Homo sapiens FAM185A Protein FAM185A

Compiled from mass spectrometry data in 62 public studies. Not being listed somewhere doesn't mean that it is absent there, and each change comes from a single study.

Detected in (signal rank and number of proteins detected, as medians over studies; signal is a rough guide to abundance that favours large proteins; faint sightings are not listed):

• hepatocytes: #2300 of 5100 (3 studies, 2000 to 2800)
• mammary xenograft tumor (Homo sapiens with Mus musculus): #3100 of 8100 (1 study)
• primary hepatocytes: #2600 of 5400 (2 studies, 2200 to 3000)
• interventricular septum: #2700 of 5400 (1 study)
• left ventricle: #2600 of 5000 (3 studies, 2200 to 2700)
• myocardium: #2900 of 6000 (1 study)
• hepatocyte spheroids: #2200 of 3400 (2 studies, 2200 to 2300)
• occipital artery: #2600 of 4200 (1 study)
• prefrontal cortex: #4000 of 8500 (1 study)
• left atrium: #3200 of 5300 (1 study)
• liver: #3100 of 5100 (7 studies, 2400 to 4000)
• right atrium: #3200 of 5200 (2 studies)
• LNCaP cells: #4300 of 8800 (1 study)
• proximal tubular epithelial cells: #3800 of 6400 (1 study)
• valve interstitial cells: #4400 of 7600 (1 study)
• HepG2 cells: #4700 of 8200 (3 studies, 3100 to 5600)
• HEK293T cells: #4600 of 7800 (1 study)
• A549 cells: #4100 of 6200 (1 study)
• endothelial colony forming cells: #4900 of 8300 (1 study)
• jejunal enterocytes: #4200 of 6200 (1 study)
• A549 cells (Homo sapiens with Influenza A virus): #5000 of 8600 (1 study)
• CD34+ hematopoietic stem/progenitor cells: #4600 of 7000 (1 study)
• NCI-H660 cells: #5400 of 9500 (1 study)
• MCF7 cells: #5100 of 8100 (2 studies, 5000 to 5300)
• white matter: #4800 of 6900 (1 study)
• DAOY cells: #4800 of 7000 (1 study)
• HEK293 cells: #5700 of 9600 (2 studies, 5300 to 6000)
• mobilized peripheral blood CD34+ cells: #5600 of 8300 (1 study)
• Flp-In T-REx 293 cells: #5700 of 8300 (1 study)
• MDA-MB-468 cells: #6800 of 11000 (1 study)
• D283 Med cells: #6400 of 9600 (1 study)
• LS180 cells: #7200 of 11000 (1 study)

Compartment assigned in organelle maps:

• mitochondrion: NCI-H1975 cells, NCI-H2009 cells
• nucleus: NCI-H1568 cells

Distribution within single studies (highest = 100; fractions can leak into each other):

• prostate cancer cell lines 100, esophagus cancer cell lines 68, endometrium cancer cell lines 60, large intestine cancer cell lines 55, down to pleura cancer cell lines 28
• SK-BR-3 cells 100, HCC1187 cells 66, MCF7 cells 61, LCC2 cells 52, down to HCC1937 cells 28
• MCF7 cells 100, HCC1419 cells 86, SUM149PT cells 67, CAL-51 cells 62, down to HCC38 cells 26
• hepatocytes 100, Kupffer cells 12, hepatic stellate cells 4
• TALL-104 cells 100, Kasumi-10 cells 74, COG-LL-356h cells 66, MOLT-4 cells 65, down to 697 cells 17

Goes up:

• bleomycin (60 ug/mL, 72 h) vs DMSO control [human A549 lung adenocarcinoma cells]: 1.6-fold (n=5)
• day 60 vs day 5 of maturation, cTnC D65A mutant [human iPSC-derived cardiomyocytes]: 3.1-fold (n=3)
• day 17 of differentiation vs day 0 iPSCs [human Ff-I01 iPSCs differentiated into hepatocyte-like cells in 2D culture]: 3.4-fold (n=2)
• day 21 of differentiation vs day 0 iPSCs [human Ff-I01 iPSCs differentiated into hepatocyte-like cells in 2D culture]: 2.7-fold (n=3)
• E14 (1 µM, 18 h) vs DMSO [human MM.1S multiple myeloma cells]: 1.9-fold (n=4)
• JWJ-01-306 (3 days) vs DMSO [human pancreatic ductal adenocarcinoma cells]: 2.3-fold (n=3)
• day 3 vs day 0 of neuronal induction, 3D culture [human ReNcell neural stem cells differentiated into neurons]: 1.7-fold (n=2)
• day 18 vs day 0 of neuronal induction, 3D culture [human ReNcell neural stem cells differentiated into neurons]: 1.4-fold (n=2)
• retinoic acid in 10% FBS for 6 days vs undifferentiated [human SH-SY5Y neuroblastoma cells]: 1.9-fold (n=3)
• differentiation for 10 days vs undifferentiated, wild type [human SH-SY5Y neuroblastoma cells]: 2.9-fold (n=3)
• MVA infection (12 h) vs mock-infected (12 h) [PMA-differentiated human THP-1 macrophages]: 1.4-fold (n=2)
• MVA infection with cytosine arabinoside (12 h) vs mock-infected (12 h) [PMA-differentiated human THP-1 macrophages]: 1.5-fold (n=2)

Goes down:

• EBV infection (2 days) vs uninfected [primary B cells isolated from human peripheral blood and cultured]: 1.4-fold (n=3)
• large cell neuroendocrine carcinoma vs adenocarcinoma [early-stage non-small cell lung cancer tumours]: 1.4-fold (n=10)
• radioresistant OE33R vs parental radiosensitive OE33P [human OE33 oesophageal adenocarcinoma cells]: 1.8-fold (n=4)
• PC3 prostate cancer cells vs benign RWPE-1 cells, both in MEM [human PC3 prostate cancer cells vs human RWPE-1 benign prostate epithelial cells]: 1.6-fold (n=3)

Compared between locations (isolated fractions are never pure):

• membrane/organelle fraction vs cytosol, resting cells [Homo sapiens CD4+ T cells]: 7.8-fold higher (n=3)
• hepatic stellate cells vs hepatocytes [Homo sapiens]: 24-fold lower (n=3)
• liver sinusoidal endothelial cells vs hepatocytes [Homo sapiens]: quantified only in Hepatocytes (n=3)